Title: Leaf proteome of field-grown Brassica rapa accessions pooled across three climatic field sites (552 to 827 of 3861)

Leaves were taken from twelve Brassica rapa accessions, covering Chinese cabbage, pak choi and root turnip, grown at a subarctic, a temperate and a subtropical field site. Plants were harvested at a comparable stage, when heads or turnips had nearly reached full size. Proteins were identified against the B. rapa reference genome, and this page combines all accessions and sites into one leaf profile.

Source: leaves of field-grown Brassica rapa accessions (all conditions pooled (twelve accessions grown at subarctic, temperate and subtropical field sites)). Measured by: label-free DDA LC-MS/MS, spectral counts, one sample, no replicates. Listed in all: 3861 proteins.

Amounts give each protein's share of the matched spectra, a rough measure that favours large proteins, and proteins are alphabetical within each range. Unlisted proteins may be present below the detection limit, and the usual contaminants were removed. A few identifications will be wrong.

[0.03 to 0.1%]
20 kDa chaperonin, chloroplastic-like (NP_001288850.1); mitochondrial outer membrane protein porin 3-like (NP_001288856.1); uncharacterized protein C167.05-like (NP_001288953.1); peptidyl-prolyl cis-trans isomerase CYP18-3 (NP_001289049.1); 60S ribosomal protein L26-1 (XP_009101536.1); ATP-dependent Clp protease proteolytic subunit 4, chloroplastic (XP_009101600.1); T-complex protein 1 subunit theta (XP_009102094.1); 14-3-3-like protein GF14 omega (XP_009103239.1); putative glucose-6-phosphate 1-epimerase isoform X1 (XP_009103520.1); ketol-acid reductoisomerase, chloroplastic (XP_009104153.1); V-type proton ATPase subunit D (XP_009104169.1); proteasome subunit beta type-1 (XP_009104277.1); photosystem I chlorophyll a/b-binding protein 2, chloroplastic (XP_009104311.1); ABC transporter G family member 36 (XP_009104417.2); alpha-amylase 3, chloroplastic (XP_009105650.1); geranylgeranyl diphosphate reductase, chloroplastic (XP_009106116.2); defensin-like protein 4 (XP_009106238.1); 26S proteasome non-ATPase regulatory subunit 3 homolog B (XP_009106250.1); L-ascorbate peroxidase T, chloroplastic (XP_009106408.1); ubiquitin-conjugating enzyme E2 36 (XP_009106601.1); photosystem I reaction center subunit V, chloroplastic-like (XP_009106839.1); 26S proteasome regulatory subunit 7 homolog A (XP_009106959.1); ATP-dependent Clp protease proteolytic subunit-related protein 1, chloroplastic (XP_009107248.1); 3-isopropylmalate dehydratase large subunit, chloroplastic isoform X1 (XP_009107732.1); selenium-binding protein 1 (XP_009108086.1); 40S ribosomal protein S25-4 isoform X1 (XP_009108831.1); 26S proteasome regulatory subunit 4 homolog A (XP_009109057.1); aminopeptidase P1 (XP_009109341.1).
probable elongation factor 1-gamma 1 (XP_009110814.1); probable voltage-gated potassium channel subunit beta (XP_009111087.1); GTP-binding protein SAR1A (XP_009111320.1); cathepsin B-like protease 3 (XP_009111352.1); 60S ribosomal protein L18-2 (XP_009111741.1); 60S ribosomal protein L13a-4 (XP_009111853.1); subtilisin-like protease SBT1.7 (XP_009112378.2); coatomer subunit gamma (XP_009112399.1); probable N-acetyl-gamma-glutamyl-phosphate reductase, chloroplastic isoform X1 (XP_009112740.1); 6-phosphogluconate dehydrogenase, decarboxylating 1, chloroplastic (XP_009112895.1); uncharacterized protein LOC103838366 (XP_009113048.1); hsp70-Hsp90 organizing protein 2 (XP_009113054.1); protein SUPPRESSOR OF QUENCHING 1, chloroplastic isoform X1 (XP_009113384.2); calreticulin-1 (XP_009113389.1); L-ascorbate peroxidase S, chloroplastic/mitochondrial isoform X1 (XP_009113485.1); stem-specific protein TSJT1 isoform X1 (XP_009113979.1); glucose-6-phosphate isomerase, cytosolic (XP_009114042.1); 14-3-3-like protein GF14 phi (XP_009114721.1); uncharacterized protein At1g32220, chloroplastic (XP_009114905.1); phosphatase IMPL1, chloroplastic (XP_009115008.2); carbamoyl-phosphate synthase large chain, chloroplastic (XP_009115205.1); probable phosphoglucomutase, cytoplasmic 1 (XP_009115557.1); acyl-coenzyme A oxidase 4, peroxisomal (XP_009115886.1); aspartyl protease AED3 (XP_009116125.1); glutathione S-transferase L2, chloroplastic (XP_009116202.1); chalcone--flavonone isomerase (XP_009116213.1); phospholipid hydroperoxide glutathione peroxidase 1, chloroplastic (XP_009117085.1); nucleoid-associated protein At2g24020, chloroplastic (XP_009117257.1).
fructose-bisphosphate aldolase 1, chloroplastic (XP_009117415.1); proteasome subunit beta type-5-B (XP_009118034.2); thioredoxin F-type, chloroplastic (XP_009118514.1); 60S ribosomal protein L19-1 (XP_009119613.2); thiol protease aleurain (XP_009120570.1); elongation factor 1-beta 2 (XP_009120880.2); 40S ribosomal protein S16-3 (XP_009120979.2); phospho-2-dehydro-3-deoxyheptonate aldolase 2, chloroplastic (XP_009121487.1); peroxidase A2 (XP_009122284.1); porphobilinogen deaminase, chloroplastic (XP_009122439.1); succinate--CoA ligase (XP_009122444.2); pyruvate kinase, cytosolic isozyme (XP_009122473.1); assimilatory sulfite reductase (ferredoxin), chloroplastic (XP_009122764.2); kunitz trypsin inhibitor 2 (XP_009123349.1); ERBB-3 BINDING PROTEIN 1 (XP_009123761.1); 26S proteasome regulatory subunit 6A homolog (XP_009124018.1); outer envelope pore protein 16-1, chloroplastic (XP_009124363.1); 14-3-3-like protein GF14 psi (XP_009125075.2); aminoacylase-1B isoform X1 (XP_009125879.1); stress-induced protein KIN2 (XP_009126079.1); germin-like protein 1 (XP_009126456.1); 40S ribosomal protein S15a (XP_009126647.1); non-specific lipid-transfer protein 4 (XP_009126703.1); aspartate--tRNA ligase 2, cytoplasmic (XP_009127185.1); ribulose bisphosphate carboxylase small chain 1B, chloroplastic (XP_009127523.1); dehydrin ERD14 (XP_009128158.1); photosystem I reaction center subunit IV A, chloroplastic (XP_009129307.1); glutaredoxin-C5, chloroplastic isoform X1 (XP_009129320.1).
40S ribosomal protein S24-1 (XP_009129842.1); serine--tRNA ligase, cytoplasmic (XP_009129865.1); ferritin-1, chloroplastic (XP_009130642.1); NADH dehydrogenase [ubiquinone] flavoprotein 1, mitochondrial (XP_009131078.1); soluble inorganic pyrophosphatase 6, chloroplastic (XP_009131119.1); DEAD-box ATP-dependent RNA helicase 15 isoform X1 (XP_009131197.2); photosynthetic NDH subunit of lumenal location 5, chloroplastic (XP_009131319.1); isocitrate dehydrogenase (XP_009131418.2); T-complex protein 1 subunit zeta 1 (XP_009131518.1); UDP-glucuronic acid decarboxylase 3 (XP_009132004.1); heat shock protein 90-2 (XP_009132299.2); 40S ribosomal protein S10-3 (XP_009132522.1); chaperone protein ClpD, chloroplastic (XP_009132633.1); glutathione S-transferase F10 (XP_009132757.1); ATP synthase subunit gamma, mitochondrial (XP_009132884.2); probable sucrose-phosphatase 2 (XP_009133048.1); bifunctional enolase 2/transcriptional activator (XP_009133088.1); 60S ribosomal protein L36-2 (XP_009133194.3); protein COLD-REGULATED 15B, chloroplastic (XP_009133542.1); 14-3-3-like protein GF14 mu isoform X2 (XP_009133546.1); elongation factor Tu, mitochondrial (XP_009134385.1); formamidase (XP_009134675.1); 60S ribosomal protein L23 (XP_009134763.2); 60S ribosomal protein L22-2 (XP_009134831.1); T-complex protein 1 subunit gamma (XP_009134862.1); peptide methionine sulfoxide reductase B5 isoform X1 (XP_009135314.1); pathogenesis-related protein 1 (XP_009136247.1); ATP-dependent Clp protease proteolytic subunit-related protein 4, chloroplastic (XP_009136819.1).
long chain acyl-CoA synthetase 4 (XP_009137437.1); ATP-dependent Clp protease ATP-binding subunit CLPT1, chloroplastic (XP_009137520.1); heat shock 70 kDa protein 6, chloroplastic (XP_009137922.1); V-type proton ATPase subunit H (XP_009138267.1); copper transport protein CCH isoform X1 (XP_009139111.1); protein transport protein SEC23 (XP_009139544.2); adenosylhomocysteinase 1 (XP_009139575.1); glutaredoxin-C2 (XP_009139994.1); cell division protein FtsZ homolog 2-1, chloroplastic (XP_009141570.2); uroporphyrinogen decarboxylase 2, chloroplastic (XP_009141910.2); remorin (XP_009142370.1); protein disulfide-isomerase like 2-1 (XP_009142533.1); thylakoid lumenal 15 kDa protein 1, chloroplastic isoform X1 (XP_009143080.1); remorin (XP_009143176.1); stem-specific protein TSJT1 (XP_009143465.1); uncharacterized protein At2g37660, chloroplastic isoform X2 (XP_009143466.1); chlorophyll a-b binding protein 1, chloroplastic (XP_009143774.2); 3-ketoacyl-CoA thiolase 2, peroxisomal (XP_009143894.1); ubiquitin-activating enzyme E1 1 (XP_009144331.1); T-complex protein 1 subunit delta (XP_009145924.2); dihydrolipoyl dehydrogenase 2, mitochondrial (XP_009146028.1); phospholipase D alpha 1 (XP_009146200.1); peptidyl-prolyl cis-trans isomerase CYP37, chloroplastic isoform X1 (XP_009146235.1); probable cysteine protease RD19C (XP_009146338.1); non-symbiotic hemoglobin 2 (XP_009146832.1); inactive GDSL esterase/lipase-like protein 25 (XP_009147559.1); ATP-dependent Clp protease proteolytic subunit-related protein 2, chloroplastic (XP_009148594.1); acid beta-fructofuranosidase 4, vacuolar (XP_009148607.2).
glyoxylate/succinic semialdehyde reductase 2, chloroplastic (XP_009149217.1); carboxyvinyl-carboxyphosphonate phosphorylmutase, chloroplastic (XP_009149660.3); chloroplastic lipocalin isoform X1 (XP_009150214.1); annexin D2 (XP_009150578.1); 14-3-3-like protein GF14 kappa isoform X1 (XP_009150631.1); probable 6-phosphogluconolactonase 5 (XP_009150971.1); beta-D-xylosidase 1 (XP_009151303.1); peroxidase 34 (XP_009151778.1); protease Do-like 1, chloroplastic (XP_009151909.1); non-symbiotic hemoglobin 1 (XP_033130469.1); 30S ribosomal protein S9, chloroplastic (XP_033131338.1); 5-oxoprolinase isoform X1 (XP_033131571.1); GDSL esterase/lipase At1g29670 (XP_033132865.1); uncharacterized protein LOC103836340 (XP_033133464.1); aspartic proteinase A1 isoform X1 (XP_033133760.1); 60S ribosomal protein L23a-2 (XP_033134408.1); stress-response A/B barrel domain-containing protein UP3 (XP_033134899.1); aspartyl protease family protein At5g10770 (XP_033137627.1); histone H3-like centromeric protein CSE4 (XP_033138825.1); myrosinase isoform X4 (XP_033140391.1); kunitz trypsin inhibitor 4 (XP_033144414.1); coatomer subunit beta-1 (XP_033144958.1); protein CURVATURE THYLAKOID 1B, chloroplastic isoform X4 (XP_033146684.1); ATP sulfurylase 1, chloroplastic isoform X1 (XP_033147281.1).

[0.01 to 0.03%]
CSC1-like protein ERD4 (NP_001288888.1); light-regulated protein-like (NP_001288919.1); bifunctional nitrilase/nitrile hydratase NIT4 (NP_001288932.1); 50S ribosomal protein L19-2, chloroplastic (XP_009101442.1); elongation factor Tu, chloroplastic (XP_009101694.1); probable cinnamyl alcohol dehydrogenase 9 (XP_009101881.2); glyoxylate/succinic semialdehyde reductase 1 (XP_009102475.1); GDSL esterase/lipase At1g29660 (XP_009102834.1); eukaryotic translation initiation factor 5A-2 (XP_009103102.1).
flagellar radial spoke protein 5 (XP_009103614.1); photosystem I chlorophyll a/b-binding protein 3-1, chloroplastic (XP_009104717.1); glycerophosphodiester phosphodiesterase GDPDL3 (XP_009105134.2); probable inactive serine/threonine-protein kinase fnkC (XP_009106016.1); thioredoxin-like protein CDSP32, chloroplastic (XP_009106259.1); L-ascorbate oxidase homolog isoform X1 (XP_009106271.1); metacaspase-4 (XP_009106655.1); aldehyde dehydrogenase family 7 member A1 (XP_009106938.1); GDSL esterase/lipase 3 (XP_009106952.1).
sorbitol dehydrogenase (XP_009106970.1); CDGSH iron-sulfur domain-containing protein NEET (XP_009107238.1); primary amine oxidase 2 isoform X1 (XP_009108111.1); peptidyl-prolyl cis-trans isomerase (XP_009108112.1); caffeoyl-CoA O-methyltransferase 1 (XP_009108759.2); 3-oxo-Delta(4,5)-steroid 5-beta-reductase (XP_009109253.1); 5'-methylthioadenosine/S-adenosylhomocysteine nucleosidase 1 (XP_009109527.1); ATP sulfurylase 2 (XP_009110250.1); prohibitin-2, mitochondrial (XP_009111138.1).
glutathione S-transferase F3 (XP_009111277.2); NAD-dependent malic enzyme 2, mitochondrial (XP_009111474.2); cytochrome c1 1, heme protein, mitochondrial (XP_009111559.1); methylmalonate-semialdehyde dehydrogenase [acylating], mitochondrial isoform X1 (XP_009112235.1); ras-related protein RABG3f isoform X1 (XP_009112339.1); acyltransferase-like protein At1g54570, chloroplastic (XP_009113427.1); acyl-CoA-binding protein (XP_009114963.1); 30S ribosomal protein 2, chloroplastic (XP_009115920.1); phosphoglucan phosphatase DSP4, chloroplastic isoform X1 (XP_009115921.1).
uracil phosphoribosyltransferase, chloroplastic (XP_009116085.1); alpha-galactosidase 3 isoform X1 (XP_009116327.1); uncharacterized protein LOC103842515 (XP_009117389.1); linoleate 9S-lipoxygenase 1 (XP_009119596.1); flavone 3'-O-methyltransferase 1 (XP_009119951.1); chlorophyll a-b binding protein 3, chloroplastic (XP_009119962.2); pyruvate decarboxylase 2 (XP_009120024.1); glycerophosphodiester phosphodiesterase GDPDL4 (XP_009120058.1); cysteine proteinase inhibitor 12 (XP_009120653.1).
NADP-dependent alkenal double bond reductase P2 (XP_009121423.1); 30S ribosomal protein S13, chloroplastic (XP_009121676.1); putative elongation factor TypA-like SVR3, chloroplastic (XP_009121741.1); 26S proteasome non-ATPase regulatory subunit 12 homolog A (XP_009122112.2); serine carboxypeptidase-like 35 (XP_009122437.1); 60S ribosomal protein L4-1 (XP_009122746.1); cytosolic isocitrate dehydrogenase (XP_009124158.1); cysteine proteinase inhibitor 4 (XP_009124841.1); rubisco accumulation factor 1.2, chloroplastic (XP_009124994.1).
UDP-sulfoquinovose synthase, chloroplastic (XP_009125098.1); signal recognition particle 54 kDa protein, chloroplastic (XP_009125528.1); temperature-induced lipocalin-1 (XP_009126793.1); membrane-associated protein VIPP1, chloroplastic (XP_009127392.1); alpha-L-fucosidase 3 (XP_009127580.1); 60S ribosomal protein L6-3 (XP_009128023.1); venom phosphodiesterase 2-like (XP_009128542.1); profilin-1 (XP_009128837.1); peroxisomal fatty acid beta-oxidation multifunctional protein AIM1 (XP_009129069.1).
zerumbone synthase (XP_009129481.1); gamma carbonic anhydrase-like 1, mitochondrial (XP_009130256.1); T-complex protein 1 subunit beta (XP_009131824.2); putative lipid-transfer protein DIR1 (XP_009132385.1); bifunctional aspartokinase/homoserine dehydrogenase 2, chloroplastic (XP_009133206.1); ras-related protein RABH1b (XP_009133677.2); 14 kDa proline-rich protein DC2.15 (XP_009133710.1); cytochrome b6-f complex iron-sulfur subunit, chloroplastic (XP_009134365.2); glutathione S-transferase F2 (XP_009134427.2).
protein translocase subunit SECA1, chloroplastic (XP_009134474.1); nascent polypeptide-associated complex subunit alpha-like protein 1 (XP_009135229.1); flavonoid 3'-monooxygenase CYP75B137 (XP_009136071.2); acetylornithine deacetylase (XP_009136878.1); adenylosuccinate lyase (XP_009136932.2); xyloglucan endotransglucosylase/hydrolase protein 24 (XP_009137907.1); guanosine nucleotide diphosphate dissociation inhibitor 2 (XP_009138891.1); uncharacterized protein At4g13200, chloroplastic isoform X1 (XP_009139643.1); ferredoxin-thioredoxin reductase catalytic chain, chloroplastic (XP_009139963.1).
methylesterase 9 (XP_009140147.2); uncharacterized protein LOC103864484 (XP_009140483.1); 60S ribosomal protein L10a-2 (XP_009140807.1); 60S acidic ribosomal protein P2-2 (XP_009140817.1); probable thiocyanate methyltransferase 2 (XP_009142236.1); tRNA-aminoacylation cofactor arc1 (XP_009142705.1); cysteine synthase, chloroplastic/chromoplastic (XP_009142968.1); 40S ribosomal protein S13-2 (XP_009143129.1); bifunctional purine biosynthesis protein PurH isoform X1 (XP_009143711.1).
protein TIC 62, chloroplastic (XP_009145844.1); enhancer of mRNA-decapping protein 4 (XP_009146536.1); universal stress protein YxiE (XP_009146670.2); violaxanthin de-epoxidase, chloroplastic (XP_009148110.2); glutathione S-transferase U17 (XP_009148363.1); probable calcium-binding protein CML13 (XP_009148603.2); transaldolase (XP_009148608.1); chlorophyllase-1 (XP_009149451.1); protein TOC75-3, chloroplastic (XP_009149965.2).
restin homolog (XP_009150912.1); starch synthase 1, chloroplastic/amyloplastic (XP_009150951.1); threonine--tRNA ligase, mitochondrial 1 (XP_009151164.1); glycine cleavage system H protein 3, mitochondrial (XP_009151432.1); probable plastid-lipid-associated protein 4, chloroplastic (XP_009152088.1); mediator of RNA polymerase II transcription subunit 37f (XP_033130354.1); aquaporin PIP2-7 (XP_033132944.1); 4-hydroxy-3-methylbut-2-en-1-yl diphosphate synthase (ferredoxin), chloroplastic (XP_033138844.1); calnexin homolog 1 (XP_033140395.1).
60S acidic ribosomal protein P1-2 isoform X1 (XP_033142124.1); bifunctional enolase 2/transcriptional activator (XP_033146121.1); protein ASPARTIC PROTEASE IN GUARD CELL 1 (XP_033147066.1); fumarate hydratase 1, mitochondrial (XP_033148022.1).